**Felis catus CBS (Cystathionine beta-synthase)**

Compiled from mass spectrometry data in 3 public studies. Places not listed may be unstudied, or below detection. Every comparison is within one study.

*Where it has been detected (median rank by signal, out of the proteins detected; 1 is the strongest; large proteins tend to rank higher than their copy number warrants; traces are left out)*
  renal cortex; no. 430 of 2600 (1 study)
  blood serum; no. 580 of 1600 (1 study)
  renal medulla; no. 790 of 2400 (1 study)
  oocytes; no. 2200 of 3200 (1 study)